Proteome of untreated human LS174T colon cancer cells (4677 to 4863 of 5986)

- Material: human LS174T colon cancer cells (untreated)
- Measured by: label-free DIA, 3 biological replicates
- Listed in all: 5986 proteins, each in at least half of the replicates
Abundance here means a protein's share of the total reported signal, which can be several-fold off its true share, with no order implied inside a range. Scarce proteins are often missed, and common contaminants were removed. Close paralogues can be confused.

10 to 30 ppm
- AAGAB (Alpha- and gamma-adaptin-binding protein p34)
- ABI2 (Abl interactor 2)
- ACAP2 (Arf-GAP with coiled-coil, ANK repeat and PH domain-containing protein 2)
- ACTR8 (Actin-related protein 8)
- ADAM15 (Disintegrin and metalloproteinase domain-containing protein 15)
- AHR (Aryl hydrocarbon receptor)
- ALG3 (Dol-P-Man:Man(5)GlcNAc(2)-PP-Dol alpha-1,3-mannosyltransferase)
- ALG8 (Dolichyl pyrophosphate Glc1Man9GlcNAc2 alpha-1,3-glucosyltransferase)
- AMFR (E3 ubiquitin-protein ligase AMFR)
- ANAPC2 (Anaphase-promoting complex subunit 2)
- ANO10 (Anoctamin-10)
- AP1AR (AP-1 complex-associated regulatory protein)
- ARG1 (Arginase-1)
- ARL2BP (ADP-ribosylation factor-like protein 2-binding protein)
- ARSA (Arylsulfatase A)
- ASMTL (Probable bifunctional dTTP/UTP pyrophosphatase/methyltransferase protein)
- ATF7IP (Activating transcription factor 7-interacting protein 1)
- ATR (Serine/threonine-protein kinase ATR)
- B3GNT2 (N-acetyllactosaminide beta-1,3-N-acetylglucosaminyltransferase 2)
- B4GAT1 (Beta-1,4-glucuronyltransferase 1)
- BCL2L13 (Bcl-2-like protein 13)
- BOK (Bcl-2-related ovarian killer protein)
- BRMS1L (Breast cancer metastasis-suppressor 1-like protein)
- BUD13 (BUD13 homolog)
- CAMK1 (Calcium/calmodulin-dependent protein kinase type 1)
- CAMLG (Guided entry of tail-anchored proteins factor CAMLG)
- CBL (E3 ubiquitin-protein ligase CBL)
- CBR4 (3-oxoacyl-[acyl-carrier-protein] reductase)
- CDCA2 (Cell division cycle-associated protein 2)
- CLCN3 (H(+)/Cl(-) exchange transporter 3)
- CMIP (C-Maf-inducing protein)
- CPTP (Ceramide-1-phosphate transfer protein)
- CROCC (Rootletin)
- CRTAP (Cartilage-associated protein)
- CUSTOS (Protein CUSTOS)
- CXorf38 (Uncharacterized protein CXorf38)
- DAXX (Death domain-associated protein 6)
- DCTN5 (Dynactin subunit 5)
- DIP2A (Disco-interacting protein 2 homolog A)
- DLG4 (Disks large homolog 4)
- DNAJC21 (DnaJ homolog subfamily C member 21)
- DPAGT1 (UDP-N-acetylglucosamine--dolichyl-phosphate N-acetylglucosaminephosphotransferase)
- DPCD (Protein DPCD)
- DUS3L (tRNA-dihydrouridine(47) synthase [NAD(P)(+)]-like)
- ELP5 (Elongator complex protein 5)
- ENPP1 (Ectonucleotide pyrophosphatase/phosphodiesterase family member 1)
- ENSEMBL:ENSBTAP00000018229
- ENSEMBL:ENSBTAP00000018574
- EP300/CREBBP (Histone acetyltransferase p300)
- EP400 (E1A-binding protein p400)
- ESPL1 (Separin)
- FAM3B (Protein FAM3B)
- FASTKD5 (FAST kinase domain-containing protein 5, mitochondrial)
- FKBP10 (Peptidyl-prolyl cis-trans isomerase FKBP10)
- FLCN (Folliculin)
- FSAF1 (40S small subunit processome assembly factor 1)
- GEMIN6 (Gem-associated protein 6)
- GET1 (Guided entry of tail-anchored proteins factor 1)
- GGA3 (ADP-ribosylation factor-binding protein GGA3)
- GPR107 (Protein GPR107)
- GRHL2 (Grainyhead-like protein 2 homolog)
- HEATR6 (HEAT repeat-containing protein 6)
- HJURP (Holliday junction recognition protein)
- HUS1 (Checkpoint protein HUS1)
- IKBIP (Inhibitor of nuclear factor kappa-B kinase-interacting protein)
- INCENP (Inner centromere protein)
- INTS9 (Integrator complex subunit 9)
- IST1 (IST1 homolog)
- KIF1B (Kinesin-like protein KIF1B)
- KLF3 (Krueppel-like factor 3)
- LDLR (Low-density lipoprotein receptor)
- LIN54 (Protein lin-54 homolog)
- LIPA (Lysosomal acid lipase/cholesteryl ester hydrolase)
- MADD (MAP kinase-activating death domain protein)
- MAOB (Amine oxidase [flavin-containing] B)
- MAP7D1 (MAP7 domain-containing protein 1)
- MAZ (Myc-associated zinc finger protein)
- MCM3AP (Germinal-center associated nuclear protein)
- MEAK7 (MTOR-associated protein MEAK7)
- METTL17 (Ribosome assembly protein METTL17, mitochondrial)
- MFSD8 (Major facilitator superfamily domain-containing protein 8)
- MINPP1 (Multiple inositol polyphosphate phosphatase 1)
- MLLT10 (Protein AF-10)
- MMP15 (Matrix metalloproteinase-15)
- MRM1 (rRNA methyltransferase 1, mitochondrial)
- MRPL50 (Large ribosomal subunit protein mL50)
- MSTO1 (Protein misato homolog 1)
- MTARC1 (Mitochondrial amidoxime-reducing component 1)
- MTFR1 (Mitochondrial fission regulator 1)
- MTG1 (Mitochondrial ribosome-associated GTPase 1)
- MTM1 (Myotubularin)
- NANP (N-acylneuraminate-9-phosphatase)
- NCAPH2 (Condensin-2 complex subunit H2)
- NCOA7 (Nuclear receptor coactivator 7)
- NECAP1 (Adaptin ear-binding coat-associated protein 1)
- NEK7 (Serine/threonine-protein kinase Nek7)
- NFIB (Nuclear factor 1 B-type)
- NHERF2 (Na(+)/H(+) exchange regulatory cofactor NHE-RF2)
- NLRX1 (NLR family member X1)
- NOL12 (Nucleolar protein 12)
- NQO2 (Ribosyldihydronicotinamide dehydrogenase [quinone])
- NSL1 (Kinetochore-associated protein NSL1 homolog)
- NSUN4 (5-cytosine rRNA methyltransferase NSUN4)
- NUB1 (NEDD8 ultimate buster 1)
- OARD1 (ADP-ribose glycohydrolase OARD1)
- OTUD7B (OTU domain-containing protein 7B)
- PADI3 (Protein-arginine deiminase type-3)
- PAN3 (PAN2-PAN3 deadenylation complex subunit PAN3)
- PARP9 (Protein mono-ADP-ribosyltransferase PARP9)
- PARS2 (Probable proline--tRNA ligase, mitochondrial)
- PBX1 (Pre-B-cell leukemia transcription factor 1)
- PDCL (Phosducin-like protein)
- PEX1 (Peroxisomal ATPase PEX1)
- PEX5 (Peroxisomal targeting signal 1 receptor)
- PGPEP1 (Pyroglutamyl-peptidase 1)
- PHKA2 (Phosphorylase b kinase regulatory subunit alpha, liver isoform)
- PHKB (Phosphorylase b kinase regulatory subunit beta)
- PLPP6 (Polyisoprenoid diphosphate/phosphate phosphohydrolase PLPP6)
- PLSCR3 (Phospholipid scramblase 3)
- PLXNA1 (Plexin-A1)
- POLD3 (DNA polymerase delta subunit 3)
- POLR3A (DNA-directed RNA polymerase III subunit RPC1)
- PPM1F (Protein phosphatase 1F)
- PRAG1 (Inactive tyrosine-protein kinase PRAG1)
- PREPL (Prolyl endopeptidase-like)
- PRKAR1B (cAMP-dependent protein kinase type I-beta regulatory subunit)
- PRMT3 (Protein arginine N-methyltransferase 3)
- PSMG3 (Proteasome assembly chaperone 3)
- REL (Proto-oncogene c-Rel)
- RING1 (E3 ubiquitin-protein ligase RING1)
- RNF214 (RING finger protein 214)
- RNF220 (E3 ubiquitin-protein ligase RNF220)
- RPRD1A (Regulation of nuclear pre-mRNA domain-containing protein 1A)
- RPS6KA4 (Ribosomal protein S6 kinase alpha-4)
- RRM2B (Ribonucleoside-diphosphate reductase subunit M2 B)
- RSPRY1 (RING finger and SPRY domain-containing protein 1)
- SAA4 (Serum amyloid A-4 protein)
- SAMD4B (Protein Smaug homolog 2)
- SETD2 (Histone-lysine N-methyltransferase SETD2)
- SLC25A40 (Mitochondrial glutathione transporter SLC25A40)
- SLC35E1 (Solute carrier family 35 member E1)
- SLC4A7 (Sodium bicarbonate cotransporter 3)
- SLC7A11 (Cystine/glutamate transporter)
- SMC6 (Structural maintenance of chromosomes protein 6)
- SMPDL3B (Acid sphingomyelinase-like phosphodiesterase 3b)
- SMTN (Smoothelin)
- SMYD3 (Histone-lysine N-methyltransferase SMYD3)
- SP1 (Transcription factor Sp1)
- STAT5B (Signal transducer and activator of transcription 5B)
- STK10 (Serine/threonine-protein kinase 10)
- STX16 (Syntaxin-16)
- SVIL (Supervillin)
- SVIP (Small VCP/p97-interacting protein)
- SYNE2 (Nesprin-2)
- SZRD1 (SUZ RNA-binding domain-containing)
- TAF6L (TAF6-like RNA polymerase II p300/CBP-associated factor-associated factor 65 kDa subunit 6L)
- TAF9 (Transcription initiation factor TFIID subunit 9)
- TAOK1 (Serine/threonine-protein kinase TAO1)
- TBP (TATA-box-binding protein)
- TCF3 (Transcription factor E2-alpha)
- TDRD7 (Tudor domain-containing protein 7)
- TENT4B (Terminal nucleotidyltransferase 4B)
- TFCP2 (Alpha-globin transcription factor CP2)
- THAP12 (52 kDa repressor of the inhibitor of the protein kinase)
- THEM4 (Acyl-coenzyme A thioesterase THEM4)
- TIA1 (Cytotoxic granule associated RNA binding protein TIA1)
- TMUB2 (Transmembrane and ubiquitin-like domain-containing protein 2)
- TOMM5 (Mitochondrial import receptor subunit TOM5 homolog)
- TOP3B (DNA topoisomerase 3-beta-1)
- TOR4A (Torsin-4A)
- TPD52L1 (Tumor protein D53)
- TRAPPC8 (Trafficking protein particle complex subunit 8)
- TRIO (Triple functional domain protein)
- TTC1 (Tetratricopeptide repeat protein 1)
- TYSND1 (Peroxisomal leader peptide-processing protease)
- UBL4A (Ubiquitin-like protein 4A)
- UNC93B1 (Protein unc-93 homolog B1)
- UNK (RING finger protein unkempt homolog)
- UPF3A (Regulator of nonsense transcripts 3A)
- USP33 (Ubiquitin carboxyl-terminal hydrolase 33)
- VAV2 (Guanine nucleotide exchange factor VAV2)
- VEZF1 (Vascular endothelial zinc finger 1)
- VPS39 (Vam6/Vps39-like protein)
- ZBED1 (E3 SUMO-protein ligase ZBED1)
- ZNF384 (Zinc finger protein 384)
- ZNF800 (Zinc finger protein 800)
- ZNF830 (Zinc finger protein 830)